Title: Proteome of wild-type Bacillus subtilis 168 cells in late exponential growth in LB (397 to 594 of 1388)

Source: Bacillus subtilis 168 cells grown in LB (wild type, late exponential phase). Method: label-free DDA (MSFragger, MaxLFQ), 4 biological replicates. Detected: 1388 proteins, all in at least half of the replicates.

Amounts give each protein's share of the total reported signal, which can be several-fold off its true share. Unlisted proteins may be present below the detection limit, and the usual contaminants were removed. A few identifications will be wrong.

  folE GTP cyclohydrolase 1 | 0.027%
  floA Flotillin-like protein FloA | 0.027%
  yneT Uncharacterized protein YneT | 0.027%
  trpS Tryptophan--tRNA ligase | 0.026%
  ftsE Cell division ATP-binding protein FtsE | 0.026%
  ampS Aminopeptidase AmpS | 0.026%
  minD Septum site-determining protein MinD | 0.026%
  serC Phosphoserine aminotransferase | 0.026%
  ahpF NADH dehydrogenase | 0.026%
  srfAD Surfactin synthase thioesterase subunit | 0.026%
  ytxK Uncharacterized protein YtxK | 0.026%
  proA Gamma-glutamyl phosphate reductase | 0.026%
  purT Formate-dependent phosphoribosylglycinamide formyltransferase | 0.026%
  sepF Cell division protein SepF | 0.026%
  yfmT Benzaldehyde dehydrogenase YfmT | 0.025%
  aroC Chorismate synthase | 0.025%
  cspR Putative tRNA (cytidine(34)-2'-O)-methyltransferase | 0.025%
  murD UDP-N-acetylmuramoylalanine--D-glutamate ligase | 0.025%
  bglA Aryl-phospho-beta-D-glucosidase BglA | 0.025%
  est Carboxylesterase | 0.025%
  hemL Glutamate-1-semialdehyde 2,1-aminomutase | 0.025%
  yclQ Petrobactin-binding protein YclQ | 0.025%
  trhP2 tRNA hydroxylation protein P2 | 0.025%
  yusV Probable siderophore transport system ATP-binding protein YusV | 0.025%
  glpX Fructose-1,6-bisphosphatase class 2 | 0.024%
  walR Transcriptional regulatory protein WalR | 0.024%
  resD Transcriptional regulatory protein ResD | 0.024%
  xylR Xylose repressor | 0.024%, seen in 2 of 4
  gmk Guanylate kinase | 0.024%
  ywtE 5-amino-6-(5-phospho-D-ribitylamino)uracil phosphatase YwtE | 0.024%
  cutI Copper-binding protein CutI | 0.024%
  rluB Ribosomal large subunit pseudouridine synthase B | 0.024%
  tgt Queuine tRNA-ribosyltransferase | 0.024%
  dnaN Beta sliding clamp | 0.023%
  aroA 3-phosphoshikimate 1-carboxyvinyltransferase | 0.023%
  clpY ATP-dependent protease ATPase subunit ClpY | 0.023%
  der GTPase Der | 0.023%
  cshB DEAD-box ATP-dependent RNA helicase CshB | 0.023%
  gpsA Glycerol-3-phosphate dehydrogenase [NAD(P)+] | 0.023%
  plsX Phosphate acyltransferase | 0.023%
  gyrB DNA gyrase subunit B | 0.023%
  yhfK Uncharacterized sugar epimerase YhfK | 0.023%
  speB Agmatinase | 0.022%
  brxB Bacilliredoxin BrxB | 0.022%
  dapG Aspartokinase 1 | 0.022%
  glyQ Glycine--tRNA ligase alpha subunit | 0.022%
  pth Peptidyl-tRNA hydrolase | 0.022%
  yqeG Probable phosphatase YqeG | 0.022%
  yfiT Putative metal-dependent hydrolase YfiT | 0.022%
  udk Uridine kinase | 0.022%
  dus2 Probable tRNA-dihydrouridine synthase 2 | 0.022%
  ypwA Carboxypeptidase 1 | 0.022%
  yktB UPF0637 protein YktB | 0.021%
  yxiF Uncharacterized protein YxiF | 0.021%
  yqfO GTP cyclohydrolase 1 type 2 homolog | 0.021%
  ytoP Putative aminopeptidase YtoP | 0.021%
  crh HPr-like protein Crh | 0.021%
  plsC 1-acyl-sn-glycerol-3-phosphate acyltransferase | 0.021%
  murE UDP-N-acetylmuramoyl-L-alanyl-D-glutamate--2,6-diaminopimelate ligase | 0.021%
  licB Lichenan-specific phosphotransferase enzyme IIB component | 0.021%
  rph Ribonuclease PH | 0.021%
  ymdB 2',3'-cyclic-nucleotide 2'-phosphodiesterase | 0.021%
  yeaC Uncharacterized protein YeaC | 0.021%, seen in 3 of 4
  ykvY Putative dipeptidase YkvY | 0.021%
  trhO tRNA uridine(34) hydroxylase | 0.02%
  yokF SPbeta prophage-derived endonuclease YokF | 0.02%
  ykuJ Uncharacterized protein YkuJ | 0.02%
  bfmBAB 2-oxoisovalerate dehydrogenase subunit beta | 0.02%
  bglH Aryl-phospho-beta-D-glucosidase BglH | 0.02%
  cysS Cysteine--tRNA ligase | 0.02%
  fur Ferric uptake regulation protein | 0.02%
  yqhY Uncharacterized protein YqhY | 0.02%
  hemB Delta-aminolevulinic acid dehydratase | 0.02%
  efeM Iron uptake system component EfeM | 0.02%
  fabZ 3-hydroxyacyl-[acyl-carrier-protein] dehydratase FabZ | 0.02%
  ftsY Signal recognition particle receptor FtsY | 0.02%
  cpfC Coproporphyrin III ferrochelatase | 0.02%
  darA Cyclic di-AMP receptor A | 0.02%
  rbgA Ribosome biogenesis GTPase A | 0.02%
  dltD Protein DltD | 0.02%
  ytkP Probable cysteine synthase | 0.02%
  hisC Histidinol-phosphate aminotransferase | 0.02%
  rbsK Ribokinase | 0.02%
  sunT SPbeta prophage-derived sublancin-168-processing and transport ATP-binding protein SunT | 0.02%
  lplJ Lipoate-protein ligase LplJ | 0.019%
  yxeH Putative phosphatase YxeH | 0.019%
  yqzD Uncharacterized protein YqzD | 0.019%
  hmoB Heme-degrading monooxygenase HmoB | 0.019%
  rpe Ribulose-phosphate 3-epimerase | 0.019%
  ftsA Cell division protein FtsA | 0.019%
  licH Probable 6-phospho-beta-glucosidase | 0.019%
  nfrA2 FMN reductase [NAD(P)H] | 0.019%
  ilvK Branched-chain-amino-acid aminotransferase 2 | 0.019%
  sinR HTH-type transcriptional regulator SinR | 0.019%
  ispH 4-hydroxy-3-methylbut-2-enyl diphosphate reductase | 0.019%
  mapB Methionine aminopeptidase 2 | 0.019%
  nrnA Bifunctional oligoribonuclease and PAP phosphatase NrnA | 0.019%
  cymR HTH-type transcriptional regulator CymR | 0.019%
  spo0A Stage 0 sporulation protein A | 0.019%
  mtnB Methylthioribulose-1-phosphate dehydratase | 0.019%, seen in 3 of 4
  yvrC Uncharacterized ABC transporter substrate-binding lipoprotein YvrC | 0.019%
  yugJ Probable NADH-dependent butanol dehydrogenase 1 | 0.019%
  dapX Probable N-acetyl-LL-diaminopimelate aminotransferase | 0.019%
  dnaA Chromosomal replication initiator protein DnaA | 0.019%
  queA S-adenosylmethionine:tRNA ribosyltransferase-isomerase | 0.019%
  rsbU Phosphoserine phosphatase RsbU | 0.018%
  fmt Methionyl-tRNA formyltransferase | 0.018%
  yhfI Probable metallo-hydrolase YhfI | 0.018%
  ysnA dITP/XTP pyrophosphatase | 0.018%
  yjjA Uncharacterized protein YjjA | 0.018%
  opuAA Glycine betaine transport ATP-binding protein OpuAA | 0.018%
  folB Dihydroneopterin aldolase | 0.018%
  sspJ Small, acid-soluble spore protein J | 0.018%
  obg GTPase Obg | 0.018%
  ypgR Uncharacterized protein YpgR | 0.018%
  putC 1-pyrroline-5-carboxylate dehydrogenase 2 | 0.018%
  yckB Probable ABC transporter extracellular-binding protein YckB | 0.018%
  yceE Uncharacterized protein YceE | 0.018%
  yfhD Uncharacterized protein YfhD | 0.018%, seen in 3 of 4
  yceH Uncharacterized protein YceH | 0.018%
  rimM Ribosome maturation factor RimM | 0.018%
  gltT Proton/sodium-glutamate symport protein | 0.018%, seen in 3 of 4
  rsmH Ribosomal RNA small subunit methyltransferase H | 0.018%
  trhP1 tRNA hydroxylation protein P1 | 0.018%
  yqfL Putative pyruvate, phosphate dikinase regulatory protein | 0.018%
  atpB ATP synthase subunit a | 0.018%
  ykhA Uncharacterized acyl-CoA thioester hydrolase YkhA | 0.018%
  pepT Peptidase T | 0.018%
  iolU scyllo-inositol 2-dehydrogenase (NADP(+)) IolU | 0.018%
  ilvC Ketol-acid reductoisomerase (NADP(+)) | 0.018%
  purU Formyltetrahydrofolate deformylase | 0.018%
  ytmB Uncharacterized protein YtmB | 0.018%
  spo0J Stage 0 sporulation protein J | 0.018%
  soj Sporulation initiation inhibitor protein Soj | 0.018%
  remA Extracellular matrix regulatory protein A | 0.018%
  msrB Peptide methionine sulfoxide reductase MsrB | 0.018%
  tagV Polyisoprenyl-teichoic acid--peptidoglycan teichoic acid transferase TagV | 0.017%
  nadK2 NAD kinase 2 | 0.017%
  mleN Malate-2H(+)/Na(+)-lactate antiporter | 0.017%
  wprA Cell wall-associated protease | 0.017%
  yutD Putative antitoxin YutD | 0.017%
  noc Nucleoid occlusion protein | 0.017%
  gapB Glyceraldehyde-3-phosphate dehydrogenase 2 | 0.017%, seen in 3 of 4
  lexA LexA repressor | 0.017%
  gcvT Aminomethyltransferase | 0.017%
  hfq RNA-binding protein Hfq | 0.017%
  era GTPase Era | 0.017%
  parE DNA topoisomerase 4 subunit B | 0.017%
  rny Ribonuclease Y | 0.017%
  miaB tRNA-2-methylthio-N(6)-dimethylallyladenosine synthase | 0.017%
  tcdA tRNA threonylcarbamoyladenosine dehydratase | 0.017%
  murAB UDP-N-acetylglucosamine 1-carboxyvinyltransferase 2 | 0.017%
  yybJ Uncharacterized ABC transporter ATP-binding protein YybJ | 0.017%
  yabD Uncharacterized metal-dependent hydrolase YabD | 0.017%
  mnmG tRNA uridine 5-carboxymethylaminomethyl modification enzyme MnmG | 0.017%
  rho Transcription termination factor Rho | 0.016%
  murG UDP-N-acetylglucosamine--N-acetylmuramyl-(pentapeptide) pyrophosphoryl-undecaprenol N-acetylglucosamine transferase | 0.016%
  sul Dihydropteroate synthase | 0.016%
  qoxB Quinol oxidase subunit 1 | 0.016%
  sigH RNA polymerase sigma-H factor | 0.016%
  ykuR N-acetyldiaminopimelate deacetylase | 0.016%
  coaD Phosphopantetheine adenylyltransferase | 0.016%
  gyrA DNA gyrase subunit A | 0.016%
  ybaJ Uncharacterized methyltransferase YbaJ | 0.016%
  msrA Peptide methionine sulfoxide reductase MsrA | 0.016%
  ylaL Uncharacterized protein YlaL | 0.016%
  yerC Uncharacterized protein YerC | 0.016%, seen in 3 of 4
  lepA Elongation factor 4 | 0.016%
  sdaAA Probable L-serine dehydratase, alpha chain | 0.016%
  brxA Bacilliredoxin BrxA | 0.016%
  queC 7-cyano-7-deazaguanine synthase | 0.016%
  yhcH Uncharacterized ABC transporter ATP-binding protein YhcH | 0.016%, seen in 3 of 4
  iolW scyllo-inositol 2-dehydrogenase (NADP(+)) IolW | 0.015%
  nfo Probable endonuclease 4 | 0.015%
  ispF 2-C-methyl-D-erythritol 2,4-cyclodiphosphate synthase | 0.015%
  besA Ferri-bacillibactin esterase BesA | 0.015%
  ymfH Uncharacterized zinc protease YmfH | 0.015%
  azr FMN-dependent NADPH-azoreductase | 0.015%
  yncF Deoxyuridine 5'-triphosphate nucleotidohydrolase YncF | 0.015%
  ytqA Uncharacterized protein YtqA | 0.015%
  ycsA Probable tartrate dehydrogenase/decarboxylase | 0.015%
  oppD Oligopeptide transport ATP-binding protein OppD | 0.015%
  topA DNA topoisomerase 1 | 0.015%
  sat Sulfate adenylyltransferase | 0.015%
  pdxT Pyridoxal 5'-phosphate synthase subunit PdxT | 0.015%
  nrdR Transcriptional repressor NrdR | 0.015%
  yslB Uncharacterized protein YslB | 0.015%
  yvdD LOG family protein YvdD | 0.015%
  yrrK Putative pre-16S rRNA nuclease | 0.015%
  degV Protein DegV | 0.015%
  speA Arginine decarboxylase | 0.014%
  xre HTH-type transcriptional regulator Xre | 0.014%
  pbpC Penicillin-binding protein 3 | 0.014%
  mnaA UDP-N-acetylglucosamine 2-epimerase | 0.014%
  trmB tRNA (guanine-N(7)-)-methyltransferase | 0.014%
  ydjI Uncharacterized protein YdjI | 0.014%
  yvbJ Uncharacterized membrane protein YvbJ | 0.014%
  yrdC Uncharacterized isochorismatase family protein YrdC | 0.014%